## Amino acids, acylcarnitines and amines in human right atrium five days after infarction

The right atrium of one human heart was sampled five days after an infarction caused by blockage of the left anterior descending artery. This region lies outside the affected territory and is treated as non-ischemic. Tissue was flash frozen and analysed with a targeted LC-MS/MS panel of amino acids, acylcarnitines and amines.

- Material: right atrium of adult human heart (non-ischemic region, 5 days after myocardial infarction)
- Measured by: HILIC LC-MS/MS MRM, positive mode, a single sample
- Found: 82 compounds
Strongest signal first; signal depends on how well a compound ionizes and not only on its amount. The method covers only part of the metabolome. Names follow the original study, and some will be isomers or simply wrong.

1. CAR 2:0
2. Carnitine
3. Betaine
4. Adenosine
5. Lysine
6. Taurine
7. Butyrylcarnitine
8. Leucine
9. Proline
10. Histidine
11. Arginine
12. Glutamic acid
13. Alanine
14. Carnosine
15. Aspartic acid
16. Trimethylamine
17. Leucine or Isoleucine
18. Phenylalanine
19. Isovalerylcarnitine
20. Spermine
21. ADMA
22. Valine
23. trans-4-Hydroxyproline
24. Creatine
25. Norepinephrine
26. Acetylcholine
27. N-Acetylglutamine
28. Tryptophan
29. 3-Methyl-2-oxovaleric acid
30. Phosphocholine
31. Ornithine
32. Uridine
33. Choline
34. Threonine
35. Glutamine
36. Homoserine
37. Methionine sulfoxide
38. Trimethylamine N-oxide
39. Tyrosine
40. beta-Alanine
41. Asparagine
42. Anserine
43. 3-Aminoisobutyric acid
44. 5-Aminolevulinic acid
45. Isoleucine
46. Pyridoxine
47. 2-Methylbutyrylcarnitine
48. Propionylcarnitine
49. Acetoacetic acid
50. Riboflavin
51. Cystamine
52. Methionine
53. NG-Monomethyl-L-arginine
54. Cytidine
55. Kynurenic acid
56. Glycine
57. Cytosine
58. 5-Hydroxyindoleacetic acid
59. Histamine
60. GABA
61. Serine
62. Citrulline
63. cAMP
64. Thiamine
65. 3-Hydroxykynurenine
66. Triiodothyronine
67. Purine
68. Serotonin
69. 4-Methyl-2-oxovaleric acid
70. Thyroxine
71. Arachidonic acid
72. Cysteamine
73. Deoxycytidine
74. Epinephrine
75. 2-Aminoadipic acid
76. Indole-3-propionic acid
77. Glycerol
78. Phosphoethanolamine
79. Thymidine
80. Anandamide
81. DMGV
82. 2-Arachidonoylglycerol

Acetylcarnitine, carnitine and betaine head the list, reflecting fatty acid handling and osmolyte content in cardiac muscle. The neurotransmitters norepinephrine and acetylcholine are both detected, consistent with the dense autonomic innervation of the atrium. All samples come from a single heart.